Homo sapiens MYO19 (Unconventional myosin-XIX)

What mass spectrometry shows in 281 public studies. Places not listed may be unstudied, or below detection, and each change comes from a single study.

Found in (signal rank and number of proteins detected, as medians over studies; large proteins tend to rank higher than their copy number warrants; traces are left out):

vertebra bone marrow	#350 of 5400 (1 study)
skull bone marrow	#340 of 4300 (1 study)
pelvis bone marrow	#510 of 5500 (1 study)
tumor pericytes	#760 of 5600 (1 study)
pelvis	#980 of 5400 (1 study)
D283 Med cells	#1300 of 9600 (1 study)
pancreatic cancer cells	#920 of 4000 (1 study)
exocrine pancreas parenchyma	#1200 of 5900 (1 study)
vertebra	#1300 of 5700 (1 study)
skull	#1300 of 5100 (1 study)
A549 cells (Homo sapiens with Simian adenovirus Y25 with Severe acute respiratory syndrome coronavirus 2)	#1600 of 6400 (1 study)
pancreatic stroma	#1500 of 5300 (1 study)
SU.86.86 cells	#2000 of 7900 (1 study)
NUGC-4 cells	#1100 of 2300 (1 study)
MDA-MB-231-LM2 cells	#1800 of 5600 (1 study)
renal proximal tubular epithelial cells (Homo sapiens with BK polyomavirus)	#2200 of 7500 (1 study)
SK-BR-3 cells	#1900 of 5600 (1 study)
A549 cells (Homo sapiens with Human adenovirus C serotype 5)	#2000 of 5600 (1 study)
renal proximal tubular epithelial cells	#2300 of 7500 (1 study)
LUHMES cells	#1900 of 4700 (2 studies, 1100 to 2600)
urothelial cells	#2400 of 7500 (1 study)
urothelial cells (Homo sapiens with BK polyomavirus)	#2400 of 7500 (1 study)
proximal tubular epithelial cells	#2200 of 6400 (1 study)
Merkel cell carcinoma xenograft tumor (Homo sapiens with Mus musculus)	#3100 of 11000 (1 study)
LS180 cells	#3100 of 11000 (1 study)
prostate cancer cells	#2800 of 8400 (2 studies, 1100 to 4400)
NCI-H660 cells	#3100 of 9500 (1 study)
low-grade serous ovarian cancer cells	#1900 of 3400 (1 study)
TIG-3 cells	#2600 of 6700 (1 study)
MDA-MB-468 cells	#2500 of 6200 (4 studies, 1000 to 4600)
SUM159PT cells	#2600 of 6400 (2 studies, 1800 to 3400)
K029A cells	#2600 of 6600 (1 study)
TT cells	#2900 of 8100 (1 study)
NCI-H929 cells	#3100 of 8500 (1 study)
WaGa cells (Homo sapiens with Merkel cell polyomavirus)	#2200 of 4200 (1 study)
skeletal muscle fibers	#2000 of 3200 (1 study)
VCaP cells	#3000 of 7100 (1 study)
LNCaP AI cells	#2900 of 6700 (1 study)
AsPC-1 cells	#3000 of 6700 (1 study)
cultured breast cell line	#3100 of 6900 (1 study)
SNU-C5 cells (Homo sapiens with Escherichia coli)	#3600 of 9100 (1 study)
N/TERT-1 keratinocytes	#3100 of 6900 (1 study)
SCaBER cells	#2800 of 5400 (1 study)
trophectoderm-like cells	#3500 of 8600 (1 study)
organotypic epidermis	#3100 of 6700 (1 study)
HT-1080 cells	#3500 of 8500 (2 studies, 3000 to 4100)
esophagus	#3000 of 6000 (1 study)
KM12 cells	#3200 of 6700 (1 study)
JJN-3 cells	#3600 of 8400 (1 study)
RCC4 cells	#3100 of 6300 (1 study)
HLE-B3 cells	#2600 of 4600 (1 study)
PeTa cells	#2400 of 3700 (1 study)
giant cell tumor of bone cells	#3300 of 7000 (1 study)
CD4+ T cells	#3400 of 7700 (1 study)
induced hepatocytes	#3000 of 5900 (1 study)
HEK293 Flp-In cells	#3600 of 8400 (1 study)
colorectal cancer organoids	#3200 of 6400 (1 study)
blastocyst	#3000 of 5800 (1 study)
SNU-C5 cells	#3600 of 8000 (1 study)
22Rv1 cells	#3300 of 6700 (3 studies, 2600 to 3700)
EGI-1 cells	#3100 of 5800 (1 study)
Panc 10.05 cells	#3000 of 5500 (1 study)
COR-L24 cells	#3800 of 8500 (1 study)
H441 cells	#3700 of 7700 (2 studies, 3500 to 3800)
BE(2)-C cells	#3600 of 7400 (1 study)
1321N1 cells	#4300 of 11000 (1 study)
ERα-CALUX cells	#2900 of 4700 (1 study)
LP-1 cells	#3800 of 8100 (1 study)
SK-MEL-28 cells	#4400 of 11000 (1 study)
SK-MEL-2 cells	#3400 of 6600 (1 study)
SH-SY5Y cells	#3900 of 8400 (9 studies, middle half 3300 to 4900)
fibroblasts	#3700 of 7600 (1 study)
MKL-1 cells (Homo sapiens with Merkel cell polyomavirus)	#2700 of 3900 (1 study)
kidney tubulointerstitium	#3600 of 6800 (1 study)
MAST109 cells	#4100 of 8700 (1 study)
SK-MEL-239 cells	#3000 of 4700 (1 study)
bladder cancer cell lines	#3100 of 4900 (1 study)
MEL202 R625G-DEG cells	#3900 of 7900 (1 study)
A375 cells	#3700 of 7100 (6 studies, 3500 to 5300)
OE33 cells	#3300 of 5500 (1 study)
HT-29 cells	#3800 of 7500 (5 studies, 2500 to 5100)
A549-hACE2 cells	#3600 of 6700 (1 study)
MM.1S cells	#3900 of 7600 (2 studies, 3400 to 4400)
A549 cells (Homo sapiens with Influenza A virus)	#4200 of 8800 (2 studies, 2300 to 6100)
OPM-2 cells	#4000 of 8100 (1 study)
BT-20 cells	#4100 of 8100 (1 study)
Ishikawa cells	#3800 of 6800 (1 study)
MCF7 cells	#4100 of 7900 (8 studies, middle half 3800 to 4800)
MIA PaCa-2 cells	#3800 of 6800 (5 studies, 1100 to 4800)
HAP1 cells	#4100 of 7800 (2 studies, 2900 to 5200)
Calu-3 cells (Homo sapiens with Severe acute respiratory syndrome coronavirus 2)	#4000 of 7500 (2 studies, 3700 to 4300)
A549 cells (Homo sapiens with Influenza B virus)	#3400 of 5300 (1 study)
T47D cells	#3600 of 5900 (3 studies, 1100 to 4300)
NB1 cells	#4300 of 8300 (2 studies, 2600 to 5900)
fibroblasts (Homo sapiens with Human betaherpesvirus 5)	#3900 of 6900 (1 study)
A549-ACE2 cells	#3700 of 6300 (1 study)
glioblastoma cells	#4400 of 8700 (2 studies, 3200 to 5500)
A549-hACE2 cells (Homo sapiens with Severe acute respiratory syndrome coronavirus 2)	#3800 of 6700 (1 study)
U2OS cells	#4100 of 7500 (8 studies, middle half 3300 to 4400)
Calu-3 cells	#4100 of 7400 (2 studies, 3900 to 4200)
HEK293 cells	#4200 of 7800 (10 studies, middle half 3700 to 4500)
endothelial colony forming cells	#4300 of 8300 (1 study)
NALM-6 cells	#4300 of 8100 (1 study)
Hep3B2.1-7 cells	#3900 of 6600 (1 study)
MCF10A cells	#3800 of 6300 (3 studies, 2000 to 5900)
KCNR cells	#4500 of 8700 (1 study)
MDA-MB-231 cells	#3900 of 6600 (7 studies, 2000 to 5800)
BT-474 cells	#3700 of 6100 (3 studies, 1100 to 4300)
A431 cells	#4300 of 8000 (2 studies, 3900 to 4700)
K562 cells	#4000 of 7000 (11 studies, middle half 3600 to 4700)
HCT116 cells	#4100 of 7200 (11 studies, middle half 3600 to 4900)
mesenchymal stem cells	#3800 of 6300 (1 study)
SK-MEL-147 cells	#4300 of 8000 (1 study)
PSN1 cells	#4600 of 8900 (1 study)
Panc-1 cells	#3900 of 6600 (2 studies, 3700 to 4200)
A549 cells	#4200 of 7300 (18 studies, middle half 3200 to 4500)
GP2d cells	#4000 of 6700 (1 study)
Mast97 cells	#4500 of 8700 (1 study)
Huh7 cells (Homo sapiens with Severe acute respiratory syndrome coronavirus 2)	#4300 of 7600 (1 study)
skin organoid epidermis	#4100 of 7100 (1 study)
lymphoma cell lines	#4700 of 9100 (1 study)
SK-N-BE(2) cells (Homo sapiens with Human alphaherpesvirus 3)	#3700 of 5600 (1 study)
Flp-In 293 cells	#4300 of 7700 (1 study)
OV231 cells	#4200 of 7200 (1 study)
MRC-5 cells (Homo sapiens with Simian adenovirus Y25 with Severe acute respiratory syndrome coronavirus 2)	#3800 of 5900 (1 study)
LNCaP cells	#3900 of 6300 (4 studies, 1800 to 4300)
SK-N-BE(2) cells	#4000 of 6600 (2 studies, 3400 to 4700)
T-ALL cells	#4300 of 7500 (1 study)
HPAC cells	#3900 of 6100 (1 study)
enteroids	#4000 of 6300 (1 study)
NCI-H2030 cells	#4000 of 6200 (1 study)
MCF7 and T47D cells	#4300 of 7400 (1 study)
embryoid bodies	#4300 of 7200 (1 study)
valve interstitial cells	#4400 of 7600 (1 study)
Hs 578T cells	#3900 of 5800 (1 study)
PC-3 cells	#4800 of 9000 (1 study)
intestinal epithelial cell monolayers	#3800 of 5500 (1 study)
bone marrow mesenchymal stem cells	#4300 of 7100 (1 study)
293T cells	#4500 of 7600 (1 study)
293T cells (Homo sapiens with Severe acute respiratory syndrome coronavirus 2)	#4500 of 7600 (1 study)
kidney cortex	#4100 of 6200 (1 study)
KM12C cells	#4300 of 6800 (1 study)
MRC-5 cells	#4000 of 5900 (1 study)
OVCAR-8 cells	#4100 of 6300 (2 studies, 3900 to 4400)
SW1990 cells	#4400 of 7000 (1 study)
HepG2 cells	#4700 of 8000 (6 studies, 2500 to 5900)
LS1034 cells	#4600 of 7900 (1 study)
SKOV3-IP1 cells	#4200 of 6300 (1 study)
Huh7 cells	#4600 of 7500 (4 studies, 3600 to 5100)
H460 cells	#4300 of 6500 (1 study)
MEG-01 cells	#4600 of 7400 (1 study)
germinal vesicle oocytes	#4200 of 6000 (1 study)
HEK293T cells	#4700 of 7600 (8 studies, middle half 3500 to 5600)
SNU-423 cells	#4400 of 6600 (1 study)
SW1463 cells	#5000 of 8600 (1 study)
kidney tubular epithelial cells	#5200 of 9200 (1 study)
GSC456 glioblastoma stem cells	#4500 of 7000 (1 study)
MelJuSo cells	#4400 of 6700 (1 study)
induced pluripotent stem cells	#4800 of 7700 (8 studies, middle half 4200 to 5100)
RKO cells	#4600 of 7200 (2 studies, 4500 to 4800)
GAMG cells	#4400 of 6600 (1 study)
OVCAR-3 cells	#5100 of 8700 (2 studies, 4400 to 5700)
A673 cells	#4300 of 6300 (1 study)
foreskin fibroblasts	#4700 of 7200 (1 study)
HMC3 cells	#5000 of 8100 (2 studies, 4600 to 5300)
U937 cells	#4400 of 6400 (1 study)
mammary xenograft tumor (Homo sapiens with Mus musculus)	#5000 of 8100 (1 study)
KBM-7 cells	#4900 of 7500 (1 study)
lung	#5600 of 9800 (2 studies, 5400 to 5700)
BLM cells	#4900 of 7700 (1 study)
U-87 MG cells	#5000 of 7900 (2 studies, 5000 to 5100)
iPSC-derived macrophages	#5400 of 9100 (1 study)
DLD-1 cells	#5500 of 9300 (2 studies, 5300 to 5700)
patient-derived tumoroids	#4600 of 6600 (1 study)
gastric cancer cell lines	#4900 of 7500 (1 study)
osteosarcoma cells	#4800 of 7100 (1 study)
cultured cancer cells	#5200 of 8300 (1 study)
SW480 cells	#5400 of 8800 (2 studies, 5300 to 5400)
Caco-2 cells	#4900 of 7400 (1 study)
Caco-2 cells (Homo sapiens with Severe acute respiratory syndrome coronavirus 2)	#5000 of 7400 (1 study)
HaCaT cells	#5500 of 9000 (2 studies, 4900 to 6100)
Jurkat cells	#5200 of 7900 (2 studies, 5000 to 5300)
DAOY cells	#4900 of 7000 (1 study)
T-REx-293 cells	#5500 of 8900 (1 study)
hTERT RPE-1 cells	#5200 of 7800 (2 studies, 4600 to 5800)
Flp-In T-REx 293 cells	#5400 of 8300 (1 study)
embryonic stem cells	#5600 of 9000 (3 studies, 4700 to 6000)
OCI-Ly1 cells	#5300 of 7900 (1 study)
HFFF-TERT fibroblasts (Homo sapiens with human cytomegalovirus)	#5100 of 7300 (1 study)
SW620 cells	#5300 of 7900 (1 study)
head and neck squamous cell carcinoma tumor	#5800 of 9200 (1 study)
HFFF-TERT fibroblasts (Homo sapiens with Human betaherpesvirus 5)	#5300 of 7800 (1 study)
LPS141 cells	#5600 of 8200 (1 study)
KYSE-270 cells	#5700 of 8300 (1 study)

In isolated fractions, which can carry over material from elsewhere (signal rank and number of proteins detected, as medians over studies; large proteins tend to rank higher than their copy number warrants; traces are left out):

U2OS cells, mitochondria	#200 of 2100 (1 study)
SH-SY5Y cells, mitochondria	#350 of 3000 (1 study)
U2OS cells, chromatin	#660 of 3100 (1 study)
HCT116 cells, mitochondria	#660 of 2700 (1 study)
HEK293 cells, mitochondria	#1100 of 5700 (2 studies)
K562 cells, mitochondria	#860 of 3100 (1 study)

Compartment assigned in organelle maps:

mitochondrion	U2OS cells, NCI-H1568 cells, NCI-H1975 cells, NCI-H2009 cells, NCI-H727 cells, Flp-In 293 cells, HEK293 cells, THP-1 cells, A549 cells
mitochondrial membrane	HCC827 cells, MCF7 cells, NCI-H322 cells, U251 cells

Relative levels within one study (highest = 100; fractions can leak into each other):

biliary tract cancer cell lines 100, pancreas cancer cell lines 73, liver cancer cell lines 67, pleura cancer cell lines 61, down to haematopoietic and lymphoid cancer cell lines 30
T47D cells 100, MCF7 cells 59, HCC1419 cells 59, CAL-51 cells 53, down to SUM149PT cells 34
HCC2157 cells 100, MDA-MB-231 cells 88, MDA-MB-453 cells 80, MDA-MB-468 cells 73, down to BT-549 cells 51
SU.86.86 cells 100, TT cells 55, COR-L24 cells 35, KYSE-270 cells 9
SK-N-AS cells 100, CAL-33 cells 70, HEK293T cells 49, Jurkat cells 45
U2OS cells 100, HCT116 cells 90, RPE1 cells 85, HEK293T cells 35
SK-MEL-2 cells 100, K562 cells 74, NCI-H2030 cells 65, SK-MEL-147 cells 57, down to NCI-H1975 cells 24
AsPC-1 cells 100, Panc 10.05 cells 83, HPAC cells 49, SW1990 cells 39, down to MIA PaCa-2 cells 22

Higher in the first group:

HCMV infection (72 h) vs mock, in ZAP knockout cells, in human HFF-1 foreskin fibroblasts: quantified only in KO HCMV 72h (n=4)
narciclasine (24 h) vs DMSO, in human HMC3 microglial cells: 1.5× (n=3)
Torin2 (24 h) vs DMSO, in human HMC3 microglial cells: 1.7× (n=3)
50 µM mitragynine (24 h) vs DMSO vehicle, in human HT-29 colorectal adenocarcinoma cells: 1.8× (n=5)
iPSC 201B7 vs parental dermal fibroblasts, in human induced pluripotent stem cells 201B7 vs human dermal fibroblasts HDF1388 in culture: 3.2× (n=3)
day 7 of differentiation vs day 0 iPSCs, in human Ff-I01 iPSCs differentiated into hepatocyte-like cells in 2D culture: 1.4× (n=3)
chronic BRAF-inhibitor resistant vs parental, both DMSO-treated, in human K029A melanoma cells: 1.7× (n=3)
PMA vs untreated, in SNORD91A-inactivated cells, in human K562 cells with SNORD91A gene inactivated: 1.6× (n=4)
actinomycin D (18 h) vs untreated, in human MDA-MB-231 breast cancer cells: 1.7× (n=5)
day 59 duct-like organoids vs day 13 pancreatic progenitors, in pancreatic cells differentiated in vitro from human embryonic stem cell line HUES8: 1.4× (n=3)
5 uM brequinar (24 h) vs DMSO, in human PaTu-8988T pancreatic cancer cells: 1.6× (n=3)
48 h after enzymatic dissociation vs undissociated monolayer, in human induced pluripotent stem cell-derived retinal pigment epithelium monolayers: 1.4× (n=3)
retinoic acid in 10% FBS for 6 days vs undifferentiated, in human SH-SY5Y neuroblastoma cells: 2.4× (n=3)

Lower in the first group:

CR-1-31-B (10 nM, 36 h) vs DMSO, in BRAF-inhibitor-resistant human A375R melanoma cells selected with PLX4032: 1.7× (n=4)
SARS-CoV-2 infection (24 h) vs uninfected, in human A549-ACE2 cells: 1.8× (n=2)
SARS-CoV-2 infection (24 h) vs mock, in human Calu-3 cells: 2.4× (n=3)
covalent PIN1 inhibitor CL41 vs DMSO, in cultured human cells: 1.3× (n=2)
LIN28B siRNA vs non-targeting control siRNA, in human Daoy medulloblastoma cells: 1.8× (n=3)
doxycycline-induced EWSR1-FLI1 knockdown vs untreated, in human EW-7 Ewing sarcoma cells with doxycycline-inducible EWSR1-FLI1 shRNA: 2.3× (n=3)
5 µM FRB44 vs untreated, in patient-derived GNS166 glioma stem cells cultured as adherent neural stem cell cultures: 1.6× (n=4)
5 µM FRB56 vs untreated, in patient-derived GNS166 glioma stem cells cultured as adherent neural stem cell cultures: 2× (n=4)
gefitinib-resistant HCC827/GR vs parental HCC827, in human HCC827 lung adenocarcinoma cells: 1.9× (n=3)
CB039 (24 h) vs DMSO, in human HCT-116 colon cancer cells: 2× (n=4)
heat shock vs control, in crude chromatin fraction of human HEK293 cells: 1.7× (n=3)
heat shock followed by recovery vs control, in crude chromatin fraction of human HEK293 cells: 1.7× (n=3)
chronic heat stress 39 °C for 1 day vs 37 °C, wild type, in human HEK293T cells: 1.9× (n=3)
chronic heat stress 39 °C for 4 days vs 37 °C, wild type, in human HEK293T cells: 1.9× (n=3)
chronic heat stress 39 °C for 1 day vs 37 °C, Hsp90α knockout, in human HEK293T cells: 2.5× (n=3)
chronic heat stress 39 °C for 4 days vs 37 °C, Hsp90α knockout, in human HEK293T cells: 3.5× (n=3); this study has 2 more such comparisons
Inflachromene (5 days) vs untreated, in proliferative early-passage human IMR90 lung fibroblasts: 2.4× (n=3)
DMAG-17 (3 days) vs untreated, in proliferative early-passage human IMR90 lung fibroblasts: 3.3× (n=3)
Ngn2-induced neurons (18 days) vs hiPSCs, in human hiPSC-derived Ngn2-induced neurons vs human hiPSCs: 4.5× (n=2)
day 6 vs day 0 of neuronal differentiation, in H9 human embryonic stem cells differentiating into induced neurons by NGN2 induction: 1.6× (n=2)
day 8 vs day 0 of neuronal differentiation, in H9 human embryonic stem cells differentiating into induced neurons by NGN2 induction: 1.6× (n=2)
day 10 vs day 0 of neuronal differentiation, in H9 human embryonic stem cells differentiating into induced neurons by NGN2 induction: 2× (n=2)
day 12 vs day 0 of neuronal differentiation, in H9 human embryonic stem cells differentiating into induced neurons by NGN2 induction: 2.5× (n=2)
day 7 of neuronal induction vs undifferentiated iPSCs, in human iPSC-derived cells carrying doxycycline-inducible NGN2, cultured feeder-free: 2.3× (n=3)
day 14 of neuronal induction vs undifferentiated iPSCs, in human iPSC-derived cells carrying doxycycline-inducible NGN2, cultured feeder-free: 2.2× (n=3)
differentiation day 3 (72 h) vs proliferating myoblasts (day -1), in immortalized human KM155C25 skeletal muscle satellite cells: 1.5× (n=3)
differentiation day 4 (96 h) vs proliferating myoblasts (day -1), in immortalized human KM155C25 skeletal muscle satellite cells: 1.7× (n=3)
MALAT1 knockdown vs negative control, in human LM3 hepatocellular carcinoma cells: quantified only in control (n=3)
LNCaP prostate cancer cells vs benign RWPE-1 cells, both in MEM, in human LNCaP prostate cancer cells vs human RWPE-1 benign prostate epithelial cells: 1.5× (n=3)
10 nM R1881 vs ethanol vehicle, in human LNCaP cells grown in charcoal-stripped serum medium: 1.9× (n=3)
day 15 of differentiation vs day 0, wild type, in human LUHMES cells differentiated towards neurons in culture: quantified only in WT day 0 (n=3)
PLXNB2 siRNA knockdown vs control siRNA, both as clusters, in human MDA-MB-231 breast cancer cells: 3.5× (n=3)
dexamethasone plus spironolactone 10 µM vs solvent control, in human MM1.S multiple myeloma cells: 1.8× (n=4)
PC3 prostate cancer cells vs benign RWPE-1 cells, both in MEM, in human PC3 prostate cancer cells vs human RWPE-1 benign prostate epithelial cells: 1.8× (n=3)
EZH2 inhibitor vs DMSO, in human SU-DHL-6 diffuse large B cell lymphoma cells: 5.3× (n=4)
DOT1L inhibitor plus EZH2 inhibitor vs DMSO, in human SU-DHL-6 diffuse large B cell lymphoma cells: 1.6× (n=4)
TA shRNA knockdown vs no knockdown, both with doxycycline for 9 days, in human WaGa Merkel cell carcinoma cells: 2× (n=3)

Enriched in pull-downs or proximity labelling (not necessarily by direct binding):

3xFLAG-AMBRA1 pull-down vs 3xFLAG alone, both with pevonedistat, in anti-FLAG pull-downs from human BT-12 atypical teratoid rhabdoid tumor cells: quantified only in BT12 AMBRA1 inhibitor (n=5)
3xFLAG-AMBRA1 pull-down vs 3xFLAG alone, both with pevonedistat, in anti-FLAG pull-downs from human CHLA-266 atypical teratoid rhabdoid tumor cells: quantified only in CHLA266 AMBRA1 inhibitor (n=5)
GFP-METTL9 pull-down vs GFP alone, in GFP-Trap pull-downs from human HEK-293 T-REx Flp-In cells: 4.1× (n=3)
APEX2-ULK1 vs APEX2 alone, both with non-targeting siRNA, in APEX2 proximity-labelling streptavidin pull-downs from human HEK293 Flp-In T-REx cells: 3.3× (n=3)
FLAG-TOM20 pull-down vs control pull-down, in anti-FLAG pull-downs of mitochondria from human HEK293 Flp-In T-REx cells: 9.6× (n=4)
active ARL5A (Q70L) bait vs BioID2 alone, in NeutrAvidin pull-downs of biotinylated proteins from human HEK293T cells expressing mitochondria-targeted BioID2 fusions: 2.4× (n=3)
inactive ARL5A (T30N) bait vs BioID2 alone, in NeutrAvidin pull-downs of biotinylated proteins from human HEK293T cells expressing mitochondria-targeted BioID2 fusions: 2.3× (n=3)
TOMM22-FLAG pull-down vs empty vector pull-down, in anti-FLAG pull-downs from mitochondria of human HEK293T cells: quantified only in TOMM22-FLAG (n=4)
TOMM22-FLAG pull-down vs empty vector pull-down, both after tBu-PhoX crosslinking, in anti-FLAG pull-downs from mitochondria of human HEK293T cells: quantified only in TOMM22-FLAG crosslinked (n=5)
AFG3L2 E408Q-His pull-down vs cells without His-tagged bait, in anti-His pull-downs from human HEK293T Flp-In T-REx cells after DSP cross-linking and digitonin lysis: 3.7× (n=4)
TurboID-TRIM52 pull-down vs TurboID-EGFP pull-down, both with epoxomicin, in streptavidin pull-downs of biotinylated proteins from human RKO cells expressing TurboID-TRIM52 vs streptavidin pull-downs of biotinylated proteins from human RKO cells expressing TurboID-EGFP: 4.4× (n=3)
APEX2-ULK1 wild type vs APEX2 alone, both tethered to mitochondria, in APEX2 proximity-labelling streptavidin pull-downs from human U2OS Flp-In T-REx cells expressing mitochondria-anchored FRB-FIS1: 3.3× (n=3)
APEX2-ULK1-K46I vs APEX2 alone, both tethered to mitochondria, in APEX2 proximity-labelling streptavidin pull-downs from human U2OS Flp-In T-REx cells expressing mitochondria-anchored FRB-FIS1: 5.9× (n=3)

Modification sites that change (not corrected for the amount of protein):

S685 phosphorylation (Q96H55): 10% serum (10 min) vs untreated, in human cardiac myocytes (HCM) in culture: 2.2× higher (n=4)
S685 phosphorylation (Q96H55): MRTX1257 (72 h) vs DMSO, in human NCI-H358 lung cancer cells: 1.3× lower (n=4)